## Protein content of PMA-differentiated human THP-1 macrophages (1 to 207 of 2072)

THP-1 is a human monocytic leukaemia cell line widely used as a model of monocytes and macrophages. Here the cells were turned into macrophage-like cells with the phorbol ester PMA and analysed as whole-cell lysates without any siRNA transfection. In the wider study they served as the untransfected reference for experiments knocking down the proprotein convertases furin and PC1/3, which process many secreted and membrane protein precursors.

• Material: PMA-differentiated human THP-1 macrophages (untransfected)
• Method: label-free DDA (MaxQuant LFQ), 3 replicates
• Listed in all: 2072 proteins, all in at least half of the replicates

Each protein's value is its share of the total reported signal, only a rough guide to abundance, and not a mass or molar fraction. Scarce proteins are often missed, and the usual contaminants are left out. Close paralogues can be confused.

| Gene name | Protein id | Protein | Amount (%) |
| --- | --- | --- | --- |
| ACTG1 | P63261 | Actin, cytoplasmic 2 | 7.1 |
| LMNA | P02545 | Prelamin-A/C | 2.1 |
| ALDOA | P04075 | Fructose-bisphosphate aldolase A | 2.1 |
| HSP90AB1 | P08238 | Heat shock protein HSP 90-beta | 1.9 |
| H2AC14/H2AC12/H2AJ/… | Q99878 | Histone H2A type 1-J | 1.7 |
| PKM | P14618 | Pyruvate kinase PKM | 1.3 |
| VIM | P08670 | Vimentin | 1.1 |
| TUBA1B | P68363 | Tubulin alpha-1B chain | 1 |
| MSN | P26038 | Moesin | 0.89 |
| HSPA8 | P11142 | Heat shock cognate 71 kDa protein | 0.87 |
| LCP1 | P13796 | Plastin-2 | 0.75 |
| SH3BGRL3 | Q9H299 | SH3 domain-binding glutamic acid-rich-like protein 3 | 0.73 |
| PPIA | P62937 | Peptidyl-prolyl cis-trans isomerase A | 0.69 |
| H4C1 | P62805 | Histone H4 | 0.68 |
| EEF2 | P13639 | Elongation factor 2 | 0.63 |
| GAPDH | P04406 | Glyceraldehyde-3-phosphate dehydrogenase | 0.62 |
| H3C15/H3-4/H3-3A/… | Q71DI3 | Histone H3.2 | 0.62 |
| LDHA | P00338 | L-lactate dehydrogenase A chain | 0.57 |
| S100A6 | P06703 | Protein S100-A6 | 0.56 |
| ATP5F1B | P06576 | ATP synthase F(1) complex subunit beta, mitochondrial | 0.56 |
| TUBB4B | P68371 | Tubulin beta-4B chain | 0.55 |
| PGAM1 | P18669 | Phosphoglycerate mutase 1 | 0.52 |
| CLIC1 | O00299 | Chloride intracellular channel protein 1 | 0.5 |
| CLTC | Q00610 | Clathrin heavy chain 1 | 0.49 |
| MYH9 | P35579 | Myosin-9 | 0.48 |
| HNRNPA2B1 | P22626 | Heterogeneous nuclear ribonucleoproteins A2/B1 | 0.45 |
| ACTN1 | P12814 | Alpha-actinin-1 | 0.43 |
| HSP90AA1 | P07900 | Heat shock protein HSP 90-alpha | 0.43 |
| CORO1A | P31146 | Coronin-1A | 0.43 |
| PRKDC | P78527 | DNA-dependent protein kinase catalytic subunit | 0.42 |
| HNRNPM | P52272 | Heterogeneous nuclear ribonucleoprotein M | 0.42 |
| TLN1 | Q9Y490 | Talin-1 | 0.41 |
| FERMT3 | Q86UX7 | Fermitin family homolog 3 | 0.4 |
| ATP5F1A | P25705 | ATP synthase F(1) complex subunit alpha, mitochondrial | 0.4 |
| HSPB1 | P04792 | Heat shock protein beta-1 | 0.39 |
| FSCN1 | Q16658 | Fascin | 0.37 |
| ITGB2 | P05107 | Integrin beta-2 | 0.37 |
| GSN | P06396 | Gelsolin | 0.36 |
| TAGLN2 | P37802 | Transgelin-2 | 0.36 |
| HNRNPH1 | P31943 | Heterogeneous nuclear ribonucleoprotein H | 0.35 |
| RNH1 | P13489 | Ribonuclease inhibitor | 0.35 |
| SFPQ | P23246 | Splicing factor, proline- and glutamine-rich | 0.34 |
| EEF1A1P5/EEF1A1/EEF1A2 | Q5VTE0 | Putative elongation factor 1-alpha-like 3 | 0.34 |
| RPL13 | P26373 | Large ribosomal subunit protein eL13 | 0.34 |
| PLEC | Q15149 | Plectin | 0.34 |
| EZR | P15311 | Ezrin | 0.33 |
| GANAB | Q14697 | Neutral alpha-glucosidase AB | 0.33 |
| HSPD1 | P10809 | 60 kDa heat shock protein, mitochondrial | 0.32 |
| HSPA9 | P38646 | Stress-70 protein, mitochondrial | 0.32 |
| PDIA3 | P30101 | Protein disulfide-isomerase A3 | 0.31 |
| YWHAZ | P63104 | 14-3-3 protein zeta/delta | 0.31 |
| ANXA2/ANXA2P2 | P07355 | Annexin A2 | 0.3 |
| HNRNPK | P61978 | Heterogeneous nuclear ribonucleoprotein K | 0.29 |
| P3H1 | Q32P28 | Prolyl 3-hydroxylase 1 | 0.29 |
| PCBP1 | Q15365 | Poly(rC)-binding protein 1 | 0.29 |
| RPSA | P08865 | Small ribosomal subunit protein uS2 | 0.29 |
| FABP5 | Q01469 | Fatty acid-binding protein 5 | 0.28 |
| ANXA5 | P08758 | Annexin A5 | 0.27 |
| LMNB1 | P20700 | Lamin-B1 | 0.27 |
| TCP1 | P17987 | T-complex protein 1 subunit alpha | 0.27 |
| KPNB1 | Q14974 | Importin subunit beta-1 | 0.27 |
| EIF4A1 | P60842 | Eukaryotic initiation factor 4A-I | 0.26 |
| VARS1 | P26640 | Valine--tRNA ligase | 0.26 |
| ENO1 | P06733 | Alpha-enolase | 0.26 |
| IRAG2 | Q12912 | Inositol 1,4,5-triphosphate receptor associated 2 | 0.26 |
| VCP | P55072 | Transitional endoplasmic reticulum ATPase | 0.26 |
| LGALS1 | P09382 | Galectin-1 | 0.25 |
| TPM4 | P67936 | Tropomyosin alpha-4 chain | 0.25 |
| NONO | Q15233 | Non-POU domain-containing octamer-binding protein | 0.24 |
| ARPC2 | O15144 | Actin-related protein 2/3 complex subunit 2 | 0.24 |
| DHX9 | Q08211 | ATP-dependent RNA helicase A | 0.23 |
| FASN | P49327 | Fatty acid synthase | 0.23 |
| PRDX1 | Q06830 | Peroxiredoxin-1 | 0.23 |
| RPS18 | P62269 | Small ribosomal subunit protein uS13 | 0.23 |
| PTMA | P06454 | Prothymosin alpha | 0.23 |
| CCT3 | P49368 | T-complex protein 1 subunit gamma | 0.22 |
| CAPG | P40121 | Macrophage-capping protein | 0.22 |
| UBA1 | P22314 | Ubiquitin-like modifier-activating enzyme 1 | 0.22 |
| PNP | P00491 | Purine nucleoside phosphorylase | 0.22 |
| NME1 | P15531 | Nucleoside diphosphate kinase A | 0.21 |
| EEF1D | P29692 | Elongation factor 1-delta | 0.21 |
| EIF3A | Q14152 | Eukaryotic translation initiation factor 3 subunit A | 0.21 |
| IQGAP1 | P46940 | Ras GTPase-activating-like protein IQGAP1 | 0.21 |
| CCT2 | P78371 | T-complex protein 1 subunit beta | 0.21 |
| RACK1 | P63244 | Small ribosomal subunit protein RACK1 | 0.2 |
| DPYSL2 | Q16555 | Dihydropyrimidinase-related protein 2 | 0.2 |
| TARS1 | P26639 | Threonine--tRNA ligase 1, cytoplasmic | 0.2 |
| HSPA5 | P11021 | Endoplasmic reticulum chaperone BiP | 0.2 |
| HLA-A | P04439 | HLA class I histocompatibility antigen, A alpha chain | 0.2 |
| TUBB | P07437 | Tubulin beta chain | 0.2 |
| ARHGEF2 | Q92974 | Rho guanine nucleotide exchange factor 2 | 0.2 |
| DYNC1H1 | Q14204 | Cytoplasmic dynein 1 heavy chain 1 | 0.19 |
| TPM3 | P06753 | Tropomyosin alpha-3 chain | 0.19 |
| NPM1 | P06748 | Nucleophosmin | 0.19 |
| EEF1G | P26641 | Elongation factor 1-gamma | 0.19 |
| DDX3X | O00571 | ATP-dependent RNA helicase DDX3X | 0.19 |
| PDIA6 | Q15084 | Protein disulfide-isomerase A6 | 0.19 |
| PRDX6 | P30041 | Peroxiredoxin-6 | 0.18 |
| SLC25A6/SLC25A4 | P12236 | ADP/ATP translocase 3 | 0.18 |
| HSPA6/HSPA7 | P17066 | Heat shock 70 kDa protein 6 | 0.18 |
| RPS4X | P62701 | Small ribosomal subunit protein eS4, X isoform | 0.18 |
| PHGDH | O43175 | D-3-phosphoglycerate dehydrogenase | 0.18 |
| RPL18 | Q07020 | Large ribosomal subunit protein eL18 | 0.17 |
| DDX5 | P17844 | Probable ATP-dependent RNA helicase DDX5 | 0.17 |
| RPS3 | P23396 | Small ribosomal subunit protein uS3 | 0.17 |
| RPL8 | P62917 | Large ribosomal subunit protein uL2 | 0.17 |
| RPS5 | P46782 | Small ribosomal subunit protein uS7 | 0.16 |
| RPL4 | P36578 | Large ribosomal subunit protein uL4 | 0.16 |
| ACTR3 | P61158 | Actin-related protein 3 | 0.16 |
| IGFBP3 | P17936 | Insulin-like growth factor-binding protein 3 | 0.16 |
| ANXA4 | P09525 | Annexin A4 | 0.16 |
| CAT | P04040 | Catalase | 0.16 |
| VASP | P50552 | Vasodilator-stimulated phosphoprotein | 0.15 |
| YWHAE | P62258 | 14-3-3 protein epsilon | 0.15 |
| HSP90B1 | P14625 | Endoplasmin | 0.15 |
| RPS27A/UBA52/UBB/… | P62979 | Ubiquitin-ribosomal protein eS31 fusion protein | 0.15 |
| TUFM | P49411 | Elongation factor Tu, mitochondrial | 0.14 |
| RPL3 | P39023 | Large ribosomal subunit protein uL3 | 0.14 |
| CCT5 | P48643 | T-complex protein 1 subunit epsilon | 0.14 |
| RPS8 | P62241 | Small ribosomal subunit protein eS8 | 0.14 |
| HNRNPU | Q00839 | Heterogeneous nuclear ribonucleoprotein U | 0.14 |
| NCL | P19338 | Nucleolin | 0.14 |
| ARPC4 | P59998 | Actin-related protein 2/3 complex subunit 4 | 0.14 |
| CA2 | P00918 | Carbonic anhydrase 2 | 0.13 |
| SND1 | Q7KZF4 | Staphylococcal nuclease domain-containing protein 1 | 0.13 |
| PFN1 | P07737 | Profilin-1 | 0.13 |
| RAC2/RAC3 | P15153 | Ras-related C3 botulinum toxin substrate 2 | 0.13 |
| RPL31 | P62899 | Large ribosomal subunit protein eL31 | 0.13 |
| ACLY | P53396 | ATP-citrate synthase | 0.13 |
| WDR1 | O75083 | WD repeat-containing protein 1 | 0.12 |
| UQCRC1 | P31930 | Cytochrome b-c1 complex subunit 1, mitochondrial | 0.12 |
| CCT7 | Q99832 | T-complex protein 1 subunit eta | 0.12 |
| P4HB | P07237 | Protein disulfide-isomerase | 0.12 |
| CTPS1 | P17812 | CTP synthase 1 | 0.12 |
| LGALS9 | O00182 | Galectin-9 | 0.12 |
| RPL7 | P18124 | Large ribosomal subunit protein uL30 | 0.12 |
| HNRNPA1/HNRNPA1L2 | P09651 | Heterogeneous nuclear ribonucleoprotein A1 | 0.12 |
| G6PD | P11413 | Glucose-6-phosphate 1-dehydrogenase | 0.12 |
| ANPEP | P15144 | Aminopeptidase N | 0.12 |
| GPX1 | P07203 | Glutathione peroxidase 1 | 0.12 |
| IFI30 | P13284 | Gamma-interferon-inducible lysosomal thiol reductase | 0.11 |
| H2BC13/H2BC14/H2BC15/… | Q99880 | Histone H2B type 1-L | 0.11 |
| YWHAQ | P27348 | 14-3-3 protein theta | 0.11 |
| RPN1 | P04843 | Dolichyl-diphosphooligosaccharide--protein glycosyltransferase subunit 1 | 0.11 |
| PPP2R1A | P30153 | Serine/threonine-protein phosphatase 2A 65 kDa regulatory subunit A alpha isoform | 0.11 |
| SRSF1 | Q07955 | Serine/arginine-rich splicing factor 1 | 0.11 |
| KHSRP | Q92945 | Far upstream element-binding protein 2 | 0.11 |
| SHMT2 | P34897 | Serine hydroxymethyltransferase, mitochondrial | 0.11 |
| RPL15 | P61313 | Large ribosomal subunit protein eL15 | 0.11 |
| RPS27L/RPS27 | Q71UM5 | Ribosomal protein eS27-like | 0.11 |
| RPS9 | P46781 | Small ribosomal subunit protein uS4 | 0.11 |
| RPS16 | P62249 | Small ribosomal subunit protein uS9 | 0.11 |
| XRCC6 | P12956 | X-ray repair cross-complementing protein 6 | 0.11 |
| PTPN6 | P29350 | Tyrosine-protein phosphatase non-receptor type 6 | 0.11 |
| SRRM2 | Q9UQ35 | Serine/arginine repetitive matrix protein 2 | 0.11 |
| DDX39B | Q13838 | Spliceosome RNA helicase DDX39B | 0.11 |
| DARS1 | P14868 | Aspartate--tRNA ligase, cytoplasmic | 0.11 |
| ESYT1 | Q9BSJ8 | Extended synaptotagmin-1 | 0.11 |
| SLC25A3 | Q00325 | Solute carrier family 25 member 3 | 0.1 |
| RPS28 | P62857 | Small ribosomal subunit protein eS28 | 0.1 |
| HCLS1 | P14317 | Hematopoietic lineage cell-specific protein | 0.099 |
| CCT6A | P40227 | T-complex protein 1 subunit zeta | 0.098 |
| TKT | P29401 | Transketolase | 0.097 |
| ARF1/ARF3 | P84077 | ADP-ribosylation factor 1 | 0.097 |
| EIF4G1 | Q04637 | Eukaryotic translation initiation factor 4 gamma 1 | 0.096 |
| SAMHD1 | Q9Y3Z3 | Deoxynucleoside triphosphate triphosphohydrolase SAMHD1 | 0.096 |
| CS | O75390 | Citrate synthase, mitochondrial | 0.095 |
| PGD | P52209 | 6-phosphogluconate dehydrogenase, decarboxylating | 0.094 |
| PSMA1 | P25786 | Proteasome subunit alpha type-1 | 0.092 |
| HADHB | P55084 | Trifunctional enzyme subunit beta, mitochondrial | 0.092 |
| GDI2 | P50395 | Rab GDP dissociation inhibitor beta | 0.091 |
| XRCC5 | P13010 | X-ray repair cross-complementing protein 5 | 0.09 |
| STIP1 | P31948 | Stress-induced-phosphoprotein 1 | 0.089 |
| CFL1 | P23528 | Cofilin-1 | 0.088 |
| RPL10/RPL10L | P27635 | Large ribosomal subunit protein uL16 | 0.087 |
| IARS1 | P41252 | Isoleucine--tRNA ligase, cytoplasmic | 0.087 |
| CCT8 | P50990 | T-complex protein 1 subunit theta | 0.087 |
| PGM2 | Q96G03 | Phosphopentomutase | 0.087 |
| PSMC5 | P62195 | 26S proteasome regulatory subunit 8 | 0.086 |
| MYL12A/MYL12B | P19105 | Myosin regulatory light chain 12A | 0.086 |
| RPL14 | P50914 | Large ribosomal subunit protein eL14 | 0.086 |
| RPS14 | P62263 | Small ribosomal subunit protein uS11 | 0.086 |
| AK2 | P54819 | Adenylate kinase 2, mitochondrial | 0.086 |
| HYOU1 | Q9Y4L1 | Hypoxia up-regulated protein 1 | 0.085 |
| PRDX3 | P30048 | Thioredoxin-dependent peroxide reductase, mitochondrial | 0.084 |
| COPA | P53621 | Coatomer subunit alpha | 0.084 |
| ILF3 | Q12906 | Interleukin enhancer-binding factor 3 | 0.083 |
| IRGQ | Q8WZA9 | Immunity-related GTPase family Q protein | 0.083 |
| ACTR2 | P61160 | Actin-related protein 2 | 0.082 |
| IDH2 | P48735 | Isocitrate dehydrogenase [NADP], mitochondrial | 0.082 |
| ARPC3 | O15145 | Actin-related protein 2/3 complex subunit 3 | 0.082 |
| FUBP1 | Q96AE4 | Far upstream element-binding protein 1 | 0.081 |
| LRCH4 | O75427 | Leucine-rich repeat and calponin homology domain-containing protein 4 | 0.08 |
| RBM14 | Q96PK6 | RNA-binding protein 14 | 0.08 |
| EIF3B | P55884 | Eukaryotic translation initiation factor 3 subunit B | 0.079 |
| MAN2B1 | O00754 | Lysosomal alpha-mannosidase | 0.078 |
| TYMP | P19971 | Thymidine phosphorylase | 0.078 |
| MT-CO2 | P00403 | Cytochrome c oxidase subunit 2 | 0.077 |
| CANX | P27824 | Calnexin | 0.077 |
| PSMD2 | Q13200 | 26S proteasome non-ATPase regulatory subunit 2 | 0.076 |
| RPL36 | Q9Y3U8 | Large ribosomal subunit protein eL36 | 0.076 |
| CCT4 | P50991 | T-complex protein 1 subunit delta | 0.076 |
| HSPA4 | P34932 | Heat shock 70 kDa protein 4 | 0.076 |
| SRSF6/SRSF4 | Q13247 | Serine/arginine-rich splicing factor 6 | 0.075 |
| CAPZA1 | P52907 | F-actin-capping protein subunit alpha-1 | 0.075 |
| SYNCRIP | O60506 | Heterogeneous nuclear ribonucleoprotein Q | 0.074 |
| CORO1B | Q9BR76 | Coronin-1B | 0.074 |

The most abundant proteins are cytoskeletal and actin-regulating, including cytoplasmic actin, moesin, L-plastin, coronin-1A and fascin, alongside glycolytic enzymes such as aldolase A, pyruvate kinase and GAPDH. Leukocyte-restricted proteins such as L-plastin, coronin-1A, kindlin-3 (FERMT3) and integrin beta-2 fit the myeloid origin of the line.